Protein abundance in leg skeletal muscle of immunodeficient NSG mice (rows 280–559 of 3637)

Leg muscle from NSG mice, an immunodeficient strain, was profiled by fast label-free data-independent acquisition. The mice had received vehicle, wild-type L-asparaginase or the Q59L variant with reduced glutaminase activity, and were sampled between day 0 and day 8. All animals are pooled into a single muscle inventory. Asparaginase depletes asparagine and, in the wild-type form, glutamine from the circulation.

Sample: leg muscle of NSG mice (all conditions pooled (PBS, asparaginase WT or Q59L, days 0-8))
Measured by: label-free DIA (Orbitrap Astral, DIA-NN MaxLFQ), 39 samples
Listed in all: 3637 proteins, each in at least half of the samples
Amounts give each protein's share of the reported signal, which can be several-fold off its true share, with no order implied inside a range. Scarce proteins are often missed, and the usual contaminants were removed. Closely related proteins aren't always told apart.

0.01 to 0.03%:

| Gene name | Name |
| --- | --- |
| Aamdc | Mth938 domain-containing protein |
| Acot13 | Acyl-coenzyme A thioesterase 13 |
| Acot2 | Acyl-coenzyme A thioesterase 2, mitochondrial |
| Acsl1 | Long-chain-fatty-acid--CoA ligase 1 |
| Actn1 | Alpha-actinin-1 |
| Adh1 | Alcohol dehydrogenase 1 |
| Adipoq | Adiponectin |
| Adsl | Adenylosuccinate lyase |
| Ahcy | Adenosylhomocysteinase |
| Ahsg | Alpha-2-HS-glycoprotein |
| Aifm1 | Apoptosis-inducing factor 1, mitochondrial |
| Akr1a1 | Aldo-keto reductase family 1 member A1 |
| Akr1b10 | aldose reductase |
| Alad | Delta-aminolevulinic acid dehydratase |
| Aldh1a1 | Aldehyde dehydrogenase 1A1 |
| Aldh2 | Aldehyde dehydrogenase, mitochondrial |
| Aldh4a1 | Delta-1-pyrroline-5-carboxylate dehydrogenase, mitochondrial |
| Anxa11 | Annexin A11 |
| Anxa3 | Annexin A3 |
| Anxa4 | Annexin A4 |
| Anxa7 | Annexin A7 |
| Apoa4 | Apolipoprotein A-IV |
| Arf5 | ADP-ribosylation factor 5 |
| Arhgdia | Rho GDP-dissociation inhibitor 1 |
| Atic | Bifunctional purine biosynthesis protein ATIC |
| Atox1 | Copper transport protein ATOX1 |
| Atp1a1 | Sodium/potassium-transporting ATPase subunit alpha-1 |
| Bag3 | BAG family molecular chaperone regulator 3 |
| Bcat2 | Branched-chain-amino-acid aminotransferase, mitochondrial |
| Bphl | Serine hydrolase BPHL |
| Bsg | Basigin |
| C3 | Complement C3 |
| C4b | Complement C4-B |
| Cacna2d1 | Voltage-dependent calcium channel subunit alpha-2/delta-1 |
| Cacnb1 | Voltage-dependent L-type calcium channel subunit beta-1 |
| Calu | Calumenin |
| Carnmt1 | Carnosine N-methyltransferase |
| Cat | Catalase |
| Cav1 | Caveolin-1 |
| Cavin2 | Caveolae-associated protein 2 |
| Cavin4 | Caveolae-associated protein 4 |
| Cbr1 | Carbonyl reductase [NADPH] 1 |
| Ces1c | Carboxylesterase 1C |
| Cfl1 | Cofilin-1 |
| Chchd2 | Coiled-coil-helix-coiled-coil-helix domain-containing protein 2 |
| Chchd3 | MICOS complex subunit Mic19 |
| Cisd1 | CDGSH iron-sulfur domain-containing protein 1 |
| Clip1 | CAP-Gly domain-containing linker protein 1 |
| Clybl | Citramalyl-CoA lyase, mitochondrial |
| Cmya5 | Cardiomyopathy-associated protein 5 |
| Cndp2 | Cytosolic non-specific dipeptidase |
| Col15a1 | Collagen alpha-1(XV) chain |
| Col5a3 | Collagen type V alpha 3 chain |
| Coq8a | Atypical kinase COQ8A, mitochondrial |
| Coq9 | Ubiquinone biosynthesis protein COQ9, mitochondrial |
| Cox6c | Cytochrome c oxidase subunit 6C |
| Cpt1a | Carnitine O-palmitoyltransferase 1, liver isoform |
| Cpt1b | Carnitine O-palmitoyltransferase 1, muscle isoform |
| Cpt2 | Carnitine O-palmitoyltransferase 2, mitochondrial |
| Cryab | Alpha-crystallin B chain |
| Cst3 | Cystatin-C |
| Ctsb | Cathepsin B |
| Ddb1 | DNA damage-binding protein 1 |
| Ddt | D-dopachrome decarboxylase |
| Ddx3y | ATP-dependent RNA helicase DDX3Y |
| Dnaja2 | DnaJ homolog subfamily A member 2 |
| Dpt | Dermatopontin |
| Dpysl2 | Dihydropyrimidinase-related protein 2 |
| Echs1 | Enoyl-CoA hydratase, mitochondrial |
| Eef1d | Elongation factor 1-delta |
| Eif3j1/Eif3j2 | Eukaryotic translation initiation factor 3 subunit J-A |
| Eif4a1 | Eukaryotic initiation factor 4A-I |
| Eif4a2 | Eukaryotic initiation factor 4A-II |
| Eif4b | Eukaryotic translation initiation factor 4B |
| Eif5a | Eukaryotic translation initiation factor 5A-1 |
| Elob | Elongin-B |
| Etfdh | Electron transfer flavoprotein-ubiquinone oxidoreductase, mitochondrial |
| Fabp5 | Fatty acid-binding protein 5 |
| Fbn1 | Fibrillin-1 |
| Fbp2 | Fructose-1,6-bisphosphatase isozyme 2 |
| Fga | Fibrinogen alpha chain |
| Fgb | Fibrinogen beta chain |
| Fgg | Fibrinogen gamma chain |
| Fxr1 | RNA-binding protein FXR1 |
| Gbe1 | 1,4-alpha-glucan-branching enzyme |
| Gc | Vitamin D-binding protein |
| Gdi1 | Rab GDP dissociation inhibitor alpha |
| Gdi2 | Rab GDP dissociation inhibitor beta |
| Glod4 | Glyoxalase domain-containing protein 4 |
| Glrx | Glutaredoxin-1 |
| Glrx3 | Glutaredoxin-3 |
| Glud1 | Glutamate dehydrogenase 1, mitochondrial |
| Gmpr | GMP reductase 1 |
| Gnb1 | Guanine nucleotide-binding protein G(I)/G(S)/G(T) subunit beta-1 |
| Gpd2 | Glycerol-3-phosphate dehydrogenase, mitochondrial |
| Gpt | Alanine aminotransferase 1 |
| Gpx1 | Glutathione peroxidase 1 |
| Gpx3 | Glutathione peroxidase 3 |
| Grhpr | Glyoxylate reductase/hydroxypyruvate reductase |
| Gsn | Gelsolin |
| Gsr | Glutathione reductase, mitochondrial |
| Gstm5 | Glutathione S-transferase Mu 5 |
| Gsto1 | Glutathione S-transferase omega-1 |
| Gyg1 | Glycogenin-1 |
| Hcfc2 | Host cell factor 2 |
| Hdgf | Hepatoma-derived growth factor |
| Hdhd2 | Haloacid dehalogenase-like hydrolase domain-containing protein 2 |
| Hhatl | Protein-cysteine N-palmitoyltransferase HHAT-like protein |
| Hibch | 3-hydroxyisobutyryl-CoA hydrolase, mitochondrial |
| Hk2 | Hexokinase-2 |
| Hmgb1 | High mobility group protein B1 |
| Hnrnpa1 | Heterogeneous nuclear ribonucleoprotein A1 |
| Hnrnpa2b1 | Heterogeneous nuclear ribonucleoproteins A2/B1 |
| Hnrnpa3 | Heterogeneous nuclear ribonucleoprotein A3 |
| Hnrnpd | Heterogeneous nuclear ribonucleoprotein D0 |
| Hnrnpk | Heterogeneous nuclear ribonucleoprotein K |
| Hsd17b10 | 3-hydroxyacyl-CoA dehydrogenase type-2 |
| Hsp90b1 | Endoplasmin |
| Hspa4 | Heat shock 70 kDa protein 4 |
| Hspb2 | Heat shock protein beta-2 |
| Hspb6 | Heat shock protein beta-6 |
| Hspb8 | Heat shock protein beta-8 |
| Hspg2 | Basement membrane-specific heparan sulfate proteoglycan core protein |
| Idh1 | Isocitrate dehydrogenase [NADP] cytoplasmic |
| Il1r1 | Interleukin-1 receptor type 1 |
| Impa1 | Inositol monophosphatase 1 |
| Jph1 | Junctophilin-1 |
| Jph2 | Junctophilin-2 |
| Jsrp1 | Junctional sarcoplasmic reticulum protein 1 |
| Klhl40 | Kelch-like protein 40 |
| Lcp1 | Plastin-2 |
| Lgals1 | Galectin-1 |
| Lin7c | Protein lin-7 homolog C |
| Lmnb1 | Lamin-B1 |
| Lta4h | Leukotriene A-4 hydrolase |
| Lypla1 | Acyl-protein thioesterase 1 |
| Map4 | Microtubule-associated protein 4 |
| Mapk12 | Mitogen-activated protein kinase 12 |
| Mgam | Sucrase-isomaltase, intestinal |
| Mpi | Mannose-6-phosphate isomerase |
| Mpst | 3-mercaptopyruvate sulfurtransferase |
| Msn | Moesin |
| Mtatp8 | ATP synthase F(0) complex subunit 8 |
| Mtnd1 | NADH-ubiquinone oxidoreductase chain 1 |
| Mug1 | Murinoglobulin-1 |
| Myl6 | Myosin light polypeptide 6 |
| Myl9 | Myosin regulatory light polypeptide 9 |
| Myoz3 | Myozenin-3 |
| Nampt | Nicotinamide phosphoribosyltransferase |
| Nap1l4 | Nucleosome assembly protein 1-like 4 |
| Ncl | Nucleolin |
| Ndrg2 | Protein NDRG2 |
| Ndufa11 | NADH dehydrogenase [ubiquinone] 1 alpha subcomplex subunit 11 |
| Ndufa12 | NADH dehydrogenase [ubiquinone] 1 alpha subcomplex subunit 12 |
| Ndufa5 | NADH dehydrogenase [ubiquinone] 1 alpha subcomplex subunit 5 |
| Ndufa8 | NADH dehydrogenase [ubiquinone] 1 alpha subcomplex subunit 8 |
| Ndufb3 | NADH dehydrogenase [ubiquinone] 1 beta subcomplex subunit 3 |
| Ndufb5 | NADH dehydrogenase [ubiquinone] 1 beta subcomplex subunit 5, mitochondrial |
| Ndufb6 | NADH dehydrogenase [ubiquinone] 1 beta subcomplex subunit 6 |
| Ndufb8 | NADH dehydrogenase [ubiquinone] 1 beta subcomplex subunit 8, mitochondrial |
| Ndufb9 | NADH dehydrogenase [ubiquinone] 1 beta subcomplex subunit 9 |
| Ndufc2 | NADH dehydrogenase [ubiquinone] 1 subunit C2 |
| Ndufs5 | NADH dehydrogenase [ubiquinone] iron-sulfur protein 5 |
| Ndufs6 | NADH dehydrogenase [ubiquinone] iron-sulfur protein 6, mitochondrial |
| Ndufs7 | NADH dehydrogenase [ubiquinone] iron-sulfur protein 7, mitochondrial |
| Ndufv3 | NADH dehydrogenase [ubiquinone] flavoprotein 3, mitochondrial |
| Nedd8 | Ubiquitin-like protein NEDD8 |
| Nenf | Neudesin |
| Nexn | Nexilin |
| Nid1 | Nidogen-1 |
| Nol3 | Nucleolar protein 3 |
| Npepps | Puromycin-sensitive aminopeptidase |
| Npm1 | Nucleophosmin |
| Nsfl1c | NSFL1 cofactor p47 |
| Nt5c3a | Cytosolic 5'-nucleotidase 3A |
| Nudt2 | Bis(5'-nucleosyl)-tetraphosphatase [asymmetrical] |
| Obscn | Obscurin |
| Ola1 | Obg-like ATPase 1 |
| Orm1 | Alpha-1-acid glycoprotein 1 |
| Pacsin3 | Protein kinase C and casein kinase II substrate protein 3 |
| Park7 | Parkinson disease protein 7 homolog |
| Pbxip1 | Pre-B-cell leukemia transcription factor-interacting protein 1 |
| Pcbp1 | Poly(rC)-binding protein 1 |
| Pcca | Propionyl-CoA carboxylase alpha chain, mitochondrial |
| Pccb | Propionyl-CoA carboxylase beta chain, mitochondrial |
| Pdcd5 | Programmed cell death protein 5 |
| Pdhx | Pyruvate dehydrogenase protein X component, mitochondrial |
| Pdlim1 | PDZ and LIM domain protein 1 |
| Pdlim7 | PDZ and LIM domain protein 7 |
| Pgk2 | Phosphoglycerate kinase 2 |
| Pgls | 6-phosphogluconolactonase |
| Phb1 | Prohibitin 1 |
| Phb2 | Prohibitin-2 |
| Phkb | Phosphorylase b kinase regulatory subunit beta |
| Phpt1 | 14 kDa phosphohistidine phosphatase |
| Plin4 | Perilipin-4 |
| Ppa1 | Inorganic pyrophosphatase |
| Ppib | Peptidyl-prolyl cis-trans isomerase B |
| Ppm1b | Protein phosphatase 1B |
| Ppp1cb | Serine/threonine-protein phosphatase PP1-beta catalytic subunit |
| Ppp1r3a | Protein phosphatase 1 regulatory subunit 3A |
| Ppp2cb | Serine/threonine-protein phosphatase 2A catalytic subunit beta isoform |
| Ppp2r1a | Serine/threonine-protein phosphatase 2A 65 kDa regulatory subunit A alpha isoform |
| Ppp3ca | Protein phosphatase 3 catalytic subunit alpha |
| Prkar2a | cAMP-dependent protein kinase type II-alpha regulatory subunit |
| Psma3 | Proteasome subunit alpha type-3 |
| Psma4 | Proteasome subunit alpha type-4 |
| Psma5 | Proteasome subunit alpha type-5 |
| Psma6 | Proteasome subunit alpha type-6 |
| Psmb1 | Proteasome subunit beta type-1 |
| Psmb2 | Proteasome subunit beta type-2 |
| Psmb4 | Proteasome subunit beta type-4 |
| Psmb5 | Proteasome subunit beta type-5 |
| Psmb6 | Proteasome subunit beta type-6 |
| Psmb7 | Proteasome subunit beta type-7 |
| Psmc3 | 26S proteasome regulatory subunit 6A |
| Ptma | Prothymosin alpha |
| Pura | Transcriptional activator protein Pur-alpha |
| Rack1 | Small ribosomal subunit protein RACK1 |
| Rad23b | UV excision repair protein RAD23 homolog B |
| Rbm3 | RNA-binding protein 3 |
| Rdx | Radixin |
| Rnh1 | Ribonuclease inhibitor |
| Rpl13 | Large ribosomal subunit protein eL13 |
| Rpl14 | Large ribosomal subunit protein eL14 |
| Rpl17 | Large ribosomal subunit protein uL22 |
| Rpl22 | Large ribosomal subunit protein eL22 |
| Rpl23a | Large ribosomal subunit protein uL23 |
| Rpl27a | Large ribosomal subunit protein uL15 |
| Rpl4 | Large ribosomal subunit protein uL4 |
| Rpl6 | Large ribosomal subunit protein eL6 |
| Rps10 | Small ribosomal subunit protein eS10 |
| Rps12 | Small ribosomal subunit protein eS12 |
| Rps16 | Small ribosomal subunit protein uS9 |
| Rps18 | Small ribosomal subunit protein uS13 |
| Rps2 | Small ribosomal subunit protein uS5 |
| Rps21 | Small ribosomal subunit protein eS21 |
| Rps25 | Small ribosomal subunit protein eS25 |
| Rps28 | Small ribosomal subunit protein eS28 |
| Rps3a | Small ribosomal subunit protein eS1 |
| Rps9 | Small ribosomal subunit protein uS4 |
| Rpsa | Small ribosomal subunit protein uS2 |
| Rtn4 | Reticulon-4 |
| Ryr1 | Ryanodine receptor 1 |
| Ryr2 | Ryanodine receptor 2 |
| S100a10 | Protein S100-A10 |
| Sars1 | Serine--tRNA ligase, cytoplasmic |
| Scp2 | Sterol carrier protein 2 |
| Scrn3 | Secernin-3 |
| Sdr39u1 | Epimerase family protein SDR39U1 |
| Skp1 | S-phase kinase-associated protein 1 |
| Smpx | Small muscular protein |
| Smtnl2 | Smoothelin-like protein 2 |
| Speg | Striated muscle-specific serine/threonine-protein kinase |
| Spr | Sepiapterin reductase |
| Sptan1 | Spectrin alpha chain, non-erythrocytic 1 |
| St13 | Hsc70-interacting protein |
| Stac3 | SH3 and cysteine-rich domain-containing protein 3 |
| Synm | Synemin |
| Synpo | Synaptopodin |
| Synpo2l | Synaptopodin 2-like protein |
| Tagln | Transgelin |
| Tagln2 | Transgelin-2 |
| Taldo1 | Transaldolase |
| Tmem38a | Trimeric intracellular cation channel type A |
| Tmod1 | Tropomodulin-1 |
| Tnnc1 | Troponin C, slow skeletal and cardiac muscles |
| Tpm3 | Tropomyosin alpha-3 chain |
| Tpp1 | Tripeptidyl-peptidase 1 |
| Txnl1 | Thioredoxin-like protein 1 |
| Uba1 | Ubiquitin-like modifier-activating enzyme 1 |
| Ube2n | Ubiquitin-conjugating enzyme E2 N |
| Uqcr10 | Cytochrome b-c1 complex subunit 9 |
| Uqcrq | Cytochrome b-c1 complex subunit 8 |
| Usp5 | Ubiquitin carboxyl-terminal hydrolase 5 |
| Vapa | Vesicle-associated membrane protein-associated protein A |
| Vcl | Vinculin |
| Wdr1 | WD repeat-containing protein 1 |
| Ybx3 | Y-box-binding protein 3 |
| Ywhab | 14-3-3 protein beta/alpha |